== AFM Afamin in Homo sapiens ==

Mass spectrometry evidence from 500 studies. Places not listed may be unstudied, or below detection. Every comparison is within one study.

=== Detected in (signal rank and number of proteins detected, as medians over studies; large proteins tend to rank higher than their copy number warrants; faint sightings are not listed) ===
- IVF culture medium [no. 4 of 88 (1 study)]
- oocytes [no. 52 of 1900 (1 study)]
- lymph node perfusate [no. 54 of 1500 (1 study)]
- amniotic fluid [no. 62 of 1700 (2 studies, 33 to 91)]
- follicular fluid [no. 42 of 590 (2 studies, 16 to 69)]
- surgical drain fluid [no. 76 of 1700 (1 study)]
- synovial membrane [no. 160 of 7000 (1 study)]
- aqueous humor [no. 53 of 700 (7 studies, 46 to 84)]
- bile [no. 91 of 2000 (2 studies, 47 to 140)]
- wound fluid [no. 57 of 750 (1 study)]
- drain fluid [no. 82 of 1500 (1 study)]
- vitreous humor [no. 56 of 600 (4 studies, 22 to 110)]
- pleura [no. 180 of 5500 (1 study)]
- uterine fluid [no. 120 of 2400 (1 study)]
- cord blood plasma [no. 36 of 150 (1 study)]
- cerebrospinal fluid [no. 80 of 680 (34 studies, middle half 69 to 110)]
- gingival crevicular fluid [no. 91 of 880 (1 study)]
- mural thrombus [no. 130 of 1700 (1 study)]
- blood serum [no. 67 of 320 (35 studies, middle half 56 to 82)]
- kidney perfusate [no. 67 of 310 (1 study)]
- synovial fluid [no. 70 of 310 (3 studies, 61 to 210)]
- blood plasma [no. 72 of 320 (79 studies, middle half 58 to 86)]
- gingival crevicular fluid (Homo sapiens with microbial community) [no. 200 of 2500 (1 study)]
- sonicate fluid [no. 190 of 1900 (2 studies, 130 to 250)]
- aortic valve [no. 280 of 3800 (1 study)]
- exhaled breath condensate [no. 81 of 270 (1 study)]
- cardiac microtissue [no. 280 of 3300 (1 study)]
- platelet-rich fibrin [no. 67 of 180 (1 study)]
- bronchoalveolar lavage fluid [no. 180 of 1400 (4 studies, 60 to 270)]
- bronchoalveolar lavage fluid (Homo sapiens with Severe acute respiratory syndrome coronavirus 2) [no. 140 of 720 (1 study)]
- seroma fluid [no. 75 of 210 (1 study)]
- mitral valve [no. 230 of 1900 (2 studies, 98 to 360)]
- lymph [no. 89 of 250 (1 study)]
- blood plasma (Homo sapiens with Severe acute respiratory syndrome coronavirus 2) [no. 100 of 290 (1 study)]
- breast [no. 410 of 4200 (4 studies, 220 to 1400)]
- cerebrospinal fluid (Homo sapiens with Streptococcus pneumoniae) [no. 82 of 160 (1 study)]
- ovary [no. 310 of 2300 (1 study)]
- urine [no. 200 of 900 (13 studies, middle half 130 to 330)]
- right atrium [no. 490 of 5200 (2 studies, 420 to 560)]
- tonsil [no. 330 of 2200 (1 study)]
- exhaled breath condensate (Homo sapiens with Mycobacterium tuberculosis) [no. 110 of 240 (1 study)]
- nasal secretions [no. 280 of 1400 (1 study)]
- tear fluid and conjunctival cells [no. 260 of 1100 (1 study)]
- nasal mucosa [no. 510 of 4000 (1 study)]
- blood [no. 260 of 950 (3 studies, 180 to 1800)]
- left atrium [no. 600 of 5300 (1 study)]
- seminal vesicle [no. 360 of 1800 (1 study)]
- placenta [no. 460 of 2500 (1 study)]
- thoracic aorta [no. 760 of 6800 (1 study)]
- left atrial appendage [no. 470 of 2200 (1 study)]
- carotid atherosclerotic plaque [no. 560 of 3000 (2 studies, 270 to 850)]
- chorionic villus [no. 270 of 680 (1 study)]
- sural nerve [no. 320 of 920 (1 study)]
- lymph node [no. 470 of 2000 (1 study)]
- saliva [no. 290 of 750 (8 studies, middle half 270 to 360)]
- cerebral thrombus [no. 250 of 530 (1 study)]
- skull bone marrow [no. 710 of 4300 (1 study)]
- tear fluid [no. 580 of 2700 (6 studies, 170 to 1100)]
- pancreatic tumor [no. 810 of 5100 (4 studies, 670 to 1100)]
- lung [no. 680 of 3400 (7 studies, 540 to 2200)]
- embryoid bodies [no. 1200 of 9500 (1 study)]
- kidney tubulointerstitium [no. 980 of 6800 (1 study)]
- mammary gland [no. 390 of 950 (1 study)]
- anus [no. 640 of 2600 (1 study)]
- saliva (microbial community with Homo sapiens) [no. 430 of 1100 (1 study)]
- paraganglioma [no. 780 of 3500 (1 study)]
- colon submucosa/wall [no. 740 of 3000 (1 study)]
- femoral artery [no. 850 of 3600 (1 study)]
- visceral adipose tissue [no. 670 of 2300 (3 studies, 290 to 690)]
- pancreatic tumor stroma [no. 630 of 1900 (1 study)]
- esophagus [no. 1100 of 6000 (1 study)]
- prostate [no. 740 of 2500 (3 studies, 650 to 3200)]
- subcutaneous adipose tissue [no. 830 of 3100 (4 studies, 470 to 1500)]
- liver metastasis [no. 1300 of 7000 (1 study)]
- WI-38 cells [no. 760 of 2500 (1 study)]
- olfactory mucosa [no. 880 of 3300 (1 study)]
- urinary bladder [no. 1000 of 4600 (1 study)]
- carotid artery [no. 720 of 2200 (1 study)]
- abdominal aorta [no. 380 of 600 (1 study)]
- Merkel cell carcinoma xenograft tumor (Homo sapiens with Mus musculus) [no. 1600 of 11000 (1 study)]
- thyroid [no. 710 of 2000 (2 studies, 660 to 760)]
- ovarian tumor [no. 1400 of 7300 (3 studies, 1300 to 3800)]
- skin [no. 930 of 3200 (12 studies, middle half 570 to 1500)]
- adrenal medulla [no. 830 of 2400 (1 study)]
- metastatic pancreatic ductal adenocarcinoma tumor [no. 1400 of 7000 (1 study)]
- red blood cells [no. 520 of 930 (1 study)]
- skull [no. 1100 of 4200 (2 studies, 1000 to 1200)]
- sputum [no. 540 of 960 (3 studies, 140 to 1800)]
- colon [no. 1200 of 4400 (5 studies, 150 to 1900)]
- pancreatic stroma [no. 1300 of 5300 (1 study)]
- dermal interstitial fluid [no. 660 of 1300 (1 study)]
- hepatocyte spheroids [no. 1100 of 3700 (1 study)]
- dental pulp [no. 540 of 870 (1 study)]
- placenta barrier model [no. 1500 of 7000 (1 study)]
- lung tumor [no. 1400 of 5700 (4 studies, 1100 to 3200)]
- appendix [no. 870 of 2000 (1 study)]
- thrombus [no. 810 of 1800 (2 studies, 680 to 950)]
- infrarenal aorta [no. 960 of 2300 (1 study)]
- outer annulus fibrosus [no. 800 of 1500 (1 study)]
- colon mucosa [no. 1300 of 3700 (4 studies, 1100 to 1400)]
- intestine [no. 970 of 2200 (1 study)]
- myocardium [no. 1600 of 6000 (1 study)]
- left ventricle [no. 1500 of 5000 (5 studies, 890 to 2200)]
- kidney [no. 1100 of 2600 (4 studies, 990 to 1300)]
- vertebra [no. 1600 of 5700 (1 study)]
- interventricular septum [no. 1600 of 5400 (1 study)]
- tumor interstitial fluid [no. 1000 of 2200 (1 study)]
- muscle-tendon tissue [no. 1200 of 3000 (1 study)]
- ECRF24 cells [no. 1300 of 3300 (1 study)]
- bone marrow plasma cells [no. 1200 of 2800 (1 study)]
- dermal fibroblasts [no. 1800 of 5700 (3 studies, 1100 to 3500)]
- gingiva [no. 890 of 1400 (1 study)]
- gingival fibroblasts (Homo sapiens with Human alphaherpesvirus 1) [no. 1700 of 5200 (1 study)]
- ovarian carcinoma [no. 1600 of 4400 (1 study)]
- 3D bone model [no. 1400 of 3300 (1 study)]
- right ventricle myocardium [no. 1300 of 2600 (1 study)]
- head and neck squamous cell carcinoma tumor [no. 2400 of 9200 (1 study)]
- 786-O cells [no. 1200 of 2200 (1 study)]
- tumor [no. 2000 of 6200 (1 study)]
- liver [no. 1800 of 4900 (13 studies, middle half 1500 to 2300)]
- vertebra bone marrow [no. 2000 of 5400 (1 study)]
- breast tumor [no. 1400 of 2900 (3 studies, 700 to 2400)]
- right atrial appendage [no. 1700 of 3900 (1 study)]
- blood neutrophils [no. 1500 of 2900 (2 studies, 1100 to 1800)]
- melanoma [no. 2100 of 6100 (2 studies, 1400 to 2900)]
- glioblastoma [no. 1800 of 4300 (2 studies, 900 to 2700)]
- pancreatic neuroendocrine neoplasm [no. 2300 of 7000 (1 study)]
- medulloblastoma [no. 2500 of 7700 (2 studies, 1700 to 3400)]
- pelvis bone marrow [no. 2100 of 5500 (1 study)]
- heart left ventricle [no. 2100 of 5500 (3 studies, 780 to 2800)]
- heart [no. 1600 of 3100 (2 studies, 1300 to 2000)]
- thyroid gland [no. 1900 of 4100 (2 studies, 1500 to 2300)]
- skeletal muscle [no. 1700 of 3200 (5 studies, 880 to 2400)]
- pelvis [no. 2200 of 5400 (1 study)]
- type 2 skeletal muscle fibers [no. 1300 of 1900 (1 study)]
- colorectal tumor [no. 2200 of 5100 (4 studies, 1400 to 2700)]
- left ventricle myocardium [no. 1600 of 2700 (1 study)]
- meninges [no. 1700 of 2800 (2 studies, 1500 to 1800)]
- adrenal gland [no. 2500 of 6300 (3 studies, 1800 to 4000)]
- kidney cortex [no. 2500 of 6200 (1 study)]
- monocyte-derived macrophages [no. 2200 of 4700 (2 studies, 1300 to 3100)]
- exocrine pancreas parenchyma [no. 2500 of 5900 (1 study)]
- HUVEC [no. 2400 of 5400 (2 studies, 1000 to 3800)]
- anterior lens capsule [no. 2500 of 5500 (1 study)]
- blood platelets [no. 2000 of 3700 (2 studies, 2000 to 2100)]
- temporal artery [no. 2300 of 4200 (1 study)]
- occipital artery [no. 2300 of 4200 (1 study)]
- monocytes [no. 1900 of 3000 (1 study)]
- bile duct [no. 2400 of 4600 (1 study)]
- craniopharyngioma [no. 2200 of 3600 (1 study)]
- soleus muscle [no. 2500 of 4700 (2 studies, 1600 to 3400)]
- medulloblastoma tumor [no. 3400 of 8300 (1 study)]
- bone marrow mesenchymal stem cells [no. 2400 of 4000 (1 study)]
- ileum [no. 2300 of 3500 (1 study)]
- oral squamous cell carcinoma [no. 2700 of 4600 (1 study)]
- foreskin fibroblasts [no. 4000 of 9000 (1 study)]
- hepatocytes [no. 3100 of 5100 (3 studies, 2600 to 3600)]
- liver spheroids [no. 3300 of 5900 (1 study)]
- MCF7 cells [no. 4000 of 7400 (2 studies, 3900 to 4000)]
- naive T cells [no. 3400 of 5400 (1 study)]
- jejunal mucosa [no. 3800 of 6400 (1 study)]
- iPSC-derived cardiomyocytes [no. 4100 of 6000 (1 study)]
- brain [no. 4400 of 6300 (1 study)]
- mobilized peripheral blood CD34+ cells [no. 5200 of 8300 (1 study)]
- prefrontal cortex [no. 5300 of 8500 (1 study)]
- Huh7 cells [no. 5700 of 9000 (2 studies, 5600 to 5900)]

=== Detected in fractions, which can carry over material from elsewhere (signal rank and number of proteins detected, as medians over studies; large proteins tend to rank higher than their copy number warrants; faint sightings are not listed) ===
- amniotic fluid, depleted of abundant proteins (Homo sapiens with Human cytomegalovirus) [no. 24 of 960 (1 study)]
- synovial fluid, depleted of abundant proteins [no. 20 of 350 (1 study)]
- 3D bone model, culture medium [no. 59 of 2300 (1 study)]
- blood plasma, perchloric acid-soluble fraction [no. 34 of 660 (1 study)]
- blood serum, depleted of abundant proteins [no. 33 of 420 (19 studies, middle half 24 to 39)]
- blood plasma, depleted of abundant proteins [no. 36 of 480 (40 studies, middle half 30 to 45)]
- blood plasma, depleted of abundant proteins (Homo sapiens with Salmonella enterica) [no. 33 of 350 (1 study)]
- cerebrospinal fluid, depleted of abundant proteins [no. 52 of 730 (4 studies, 35 to 67)]
- ascites, depleted of abundant proteins [no. 45 of 420 (1 study)]
- bronchoalveolar lavage fluid, depleted of abundant proteins [no. 78 of 1200 (2 studies, 76 to 81)]
- blood, depleted of abundant proteins [no. 61 of 710 (1 study)]
- CD14+ monocytes, cell surface [no. 54 of 500 (1 study)]
- vitreous humor, depleted of abundant proteins [no. 38 of 210 (1 study)]
- cord blood plasma, depleted of abundant proteins [no. 33 of 140 (1 study)]
- MRC-5 cells, extracellular vesicles [no. 100 of 830 (1 study)]
- colorectal cancer organoids, culture medium [no. 220 of 3700 (1 study)]
- cerebrospinal fluid, extracellular vesicles [no. 94 of 680 (2 studies, 15 to 170)]
- iPSC-derived cardiac fibroblast matrix, decellularized extracellular matrix [no. 280 of 5700 (1 study)]
- leukocyte- and platelet-rich fibrin, culture medium [no. 110 of 900 (1 study)]
- aqueous humor, depleted of abundant proteins [no. 87 of 530 (1 study)]
- monocytes, cell surface [no. 85 of 500 (1 study)]
- platelets, secretome [no. 200 of 1900 (1 study)]
- skin, cellular extract [no. 180 of 1500 (1 study)]
- blood plasma, extracellular vesicles (Homo sapiens with Leishmania infantum) [no. 84 of 300 (1 study)]
- C91/PL cells, virions (Homo sapiens with Human T-lymphotropic virus 1) [no. 260 of 2100 (1 study)]
- blood vessel organoids, secretome [no. 140 of 510 (1 study)]
- blood plasma, extracellular vesicles [no. 190 of 930 (5 studies, 94 to 330)]
- hemodialysis filter membrane eluate, eluate [no. 210 of 1000 (1 study)]
- mesenchymal stromal cells, extracellular vesicles [no. 460 of 2200 (1 study)]
- MDA-MB-231 cells, culture medium [no. 540 of 2500 (2 studies, 190 to 880)]
- HNSCC cell lines, culture medium [no. 640 of 3000 (1 study)]
- HEK293T cells, culture medium [no. 460 of 1600 (1 study)]
- retina, lysis buffer extract [no. 1100 of 4400 (1 study)]
- ASC52telo cells, extracellular vesicles [no. 1000 of 3700 (1 study)]

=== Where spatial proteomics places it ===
- nucleus (UniProt gives secreted) [NCI-H727 cells]

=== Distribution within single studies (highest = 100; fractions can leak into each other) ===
- embryonic stem cells 100, embryoid bodies 28, foreskin fibroblasts 27
- embryonic stem cells 100, embryoid bodies 25, foreskin fibroblasts 22
- skull 100, vertebra 70, pelvis 41
- stromal vascular fraction 100, white adipose tissue 24
- fractions of blood plasma: depleted of abundant proteins 100, whole 39, extracellular vesicles 33

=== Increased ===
- extracellular vesicles isolated from human amniotic fluid | term vs second trimester gestation | 2.7-fold (n=6)
- blood plasma of children | MIS-C fully recovered vs MIS-C acute stage | 3.2-fold (n=8)
- serum of adults hospitalized with severe COVID-19 | second vs first blood sample during COVID-19 hospitalization | 1.5-fold (n=27)
- serum of adults hospitalized with severe COVID-19 | third vs first blood sample during COVID-19 hospitalization | 1.5-fold (n=23)
- serum from human adults depleted of abundant proteins | 4 months after COVID-19 vs acute phase | 1.9-fold (n=16)
- left ventricular myocardium of adult women | non-peripartum cardiomyopathy vs healthy donors | 1.7-fold (n=4)
- 3D spheroids of primary human hepatocytes | serum-free substitute vs fetal bovine serum at seeding, 1 week culture | 4.8-fold (n=4)
- 3D spheroids of primary human hepatocytes | serum-free substitute vs fetal bovine serum at seeding, 2 weeks culture | 8-fold (n=4)
- 3D spheroids of primary human hepatocytes | serum-free substitute vs fetal bovine serum at seeding, 3 weeks culture | 5.2-fold (n=4)
- infrarenal abdominal aorta tissue from human adults | aneurysm tissue without thrombus vs control aorta | 4.6-fold (n=5)
- left ventricular myocardium of human hearts | HFrEF with right ventricular dysfunction vs non-failing donor hearts | 2.3-fold (n=10)
- human SEM B-cell acute lymphoblastic leukemia cells carrying an auxin-inducible degron on CTCF | CTCF degradation by IAA (24 h) vs untreated | 1.5-fold (n=3)
- human SEM B-cell acute lymphoblastic leukemia cells carrying an auxin-inducible degron on CTCF | CTCF degradation by IAA (48 h) vs untreated | 1.7-fold (n=3)
- urine of adult people | CKD stage 3 vs healthy controls | 15-fold (n=6)
- urine of adult people | CKD stage 5 vs healthy controls | 9.2-fold (n=6)
- urine of people in living kidney transplantation | recipients 4 weeks after transplantation vs donors before transplantation | 3.9-fold (n=23)
- tissue-engineered human veins | reconditioning with whole blood vs decellularized | 4.6-fold (n=15)
- vitreous humor of patients undergoing vitrectomy, depleted of abundant proteins | proliferative diabetic retinopathy vs idiopathic epiretinal membrane | 1.6-fold (n=4)

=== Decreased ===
- adrenal gland tissue from children | adrenocortical tumour vs normal adrenal tissue | 1.6-fold (n=32)
- Top14 abundant-protein-depleted blood plasma from adult humans | COVID-19 pneumonia vs healthy donors | 1.9-fold (n=10)
- blood plasma of children | MIS-C acute stage vs febrile viral infection | 2.2-fold (n=16)
- large extracellular vesicles isolated from blood plasma of healthy adults | 7 days storage vs immediate processing, citrate tube | 4-fold (n=3)
- high-abundance-protein-depleted serum from adult humans | COVID-19 patients vs healthy controls | 1.4-fold (n=7)
- serum from mothers in a mother-infant cohort | 3 months postpartum vs third trimester of pregnancy | 1.7-fold (n=22)
- serum extracellular vesicles from healthy adult volunteers in a TB risk study | prevalent TB vs controls | 1.6-fold (n=16)
- extracellular vesicles isolated from human serum | prevalent tuberculosis vs controls | 1.6-fold (n=16)
- serum from human adults | ARDS vs healthy controls | 3.1-fold (n=5)
- serum from human adults | ventilator-associated pneumonia vs healthy controls | 2.4-fold (n=4)
- concentrated conditioned medium of human bone marrow-derived multipotent stromal cells cultured in serum-free medium | CHIR99021 vs untreated | 1.8-fold (n=4)
- surgically resected breast tissue from patients with triple-negative breast cancer | triple-negative breast tumor vs matched adjacent non-tumor tissue | 3.8-fold (n=9)
- engineered cardiac microtissues from human embryonic stem cell-derived cardiomyocytes and fibroblasts | hESC-macrophage engraftment vs no macrophages, day 3 | 1.5-fold (n=7)
- colon tissue of patients with metastatic colorectal cancer | primary colorectal carcinoma vs normal adjacent mucosa | 3.2-fold (n=4)
- colon tissue from colorectal cancer patients | colorectal cancer tumor vs adjacent normal tissue | 1.9-fold (n=45)
- colorectal adenocarcinoma tissue of colorectal cancer patients vs colonic mucosa of colorectal cancer patients | colorectal adenocarcinoma vs matched benign colonic mucosa | 1.6-fold (n=15)
- adipocytes differentiated in culture from stromal vascular fraction cells of human subcutaneous adipose tissue | rosiglitazone vs solvent control | 2.1-fold (n=7)
- embryoid bodies differentiated from human hi12 iPSCs vs human hi12 induced pluripotent stem cells | embryoid bodies vs iPSCs | 3.6-fold (n=3)
- embryoid bodies differentiated from human HS980 embryonic stem cells vs human HS980 embryonic stem cells | embryoid body differentiation vs undifferentiated stem cells | 3.9-fold (n=3)
- culture medium of differentiated human HepaRG cells | 10 µM tebufenpyrad vs DMSO solvent control, 24 h | 6-fold (n=3)
- human Ff-I01 iPSCs differentiated into hepatocyte-like cells in 2D culture | day 13 of differentiation vs day 0 iPSCs | 20-fold (n=3)
- human Ff-I01 iPSCs differentiated into hepatocyte-like cells in 2D culture | day 17 of differentiation vs day 0 iPSCs | 6.5-fold (n=2)
- human Ff-I01 iPSCs differentiated into hepatocyte-like cells in 2D culture | day 21 of differentiation vs day 0 iPSCs | 4.5-fold (n=3)
- formalin-fixed paraffin-embedded liver tissue from patients with hepatocellular carcinoma | lymphocyte-rich hepatocellular carcinoma vs adjacent normal tissue | 2-fold (n=13)
- immune cell-depleted cell pellets (tumor, hepatocyte and stromal cells) from liver tissue of patients with hepatocellular carcinoma | hepatocellular carcinoma tumor vs adjacent non-tumorous liver | 2.2-fold (n=29)
- surgically resected lung tissue from lung adenocarcinoma patients | lung adenocarcinoma vs matched adjacent normal lung | 2.1-fold (n=22)
- lung tissue of non-small cell lung cancer patients | lung tumor vs normal tumor-adjacent tissue | 1.6-fold (n=25)
- serum-free culture medium of human MDA-MB-231 breast cancer cells | palbociclib (7 days) vs DMSO | 1.6-fold (n=3)
- WHO grade I meningioma tumour tissue from patients | formalin-fixed paraffin-embedded vs fresh frozen preservation | 2.1-fold (n=8)

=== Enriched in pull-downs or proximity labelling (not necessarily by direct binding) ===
- normal tumor-adjacent lung tissue of non-small cell lung cancer patients | probe-labelled vs no-probe control, in normal tumor-adjacent tissue | quantified only in NTA probe (n=10)
- lung tumor tissue of non-small cell lung cancer patients | probe-labelled vs no-probe control, in tumor tissue | quantified only in Tumor probe (n=10)

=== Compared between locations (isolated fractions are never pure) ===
- guanidine-HCl extracts of thoracic aortic aneurysm tissue from patients | anion exchange late peak vs protein extract | quantified only in Protein extract (n=4)
- guanidine-HCl extracts of thoracic aortic aneurysm tissue from patients | heparin cation exchange peak vs protein extract | 19-fold lower (n=4)
- Homo sapiens ascites | EV-rich SEC fraction vs bulk protein SEC fraction | 16-fold lower (n=12)
- Homo sapiens blood plasma | extracellular vesicles vs neat plasma | 2.6-fold lower (n=2, technical repeats)
- archival FFPE triple-negative breast cancer tissue, laser-microdissected cellular neighborhoods | immune-enriched vs tumor-enriched cellular neighborhood | 4.4-fold higher (n=4)
- Homo sapiens cerebrospinal fluid | extracellular vesicles vs input CSF | 3.2-fold lower (n=2, technical repeats)
- Homo sapiens extracellular vesicles | cerebrospinal fluid vs blood plasma, medulloblastoma patients | 4-fold higher (n=3)
- Homo sapiens | foreskin fibroblasts vs H9 embryonic stem cells | 3.7-fold lower (n=3)
- Homo sapiens | foreskin fibroblasts vs HS980 embryonic stem cells | 4.4-fold lower (n=3)
- Homo sapiens | hepatic stellate cells vs hepatocytes | quantified only in Hepatocytes (n=3)
- Homo sapiens | liver sinusoidal endothelial cells vs hepatocytes | quantified only in Hepatocytes (n=3)
- Homo sapiens | stroma vs tumor epithelium | 10-fold higher (n=15)
- Homo sapiens | red blood cells vs dermal interstitial fluid | 1400-fold lower (n=5)
- Homo sapiens | skull vs pelvis | 2.4-fold higher (n=15)
- Homo sapiens | whole adipose tissue vs stromal vascular fraction | 3.7-fold lower (n=7)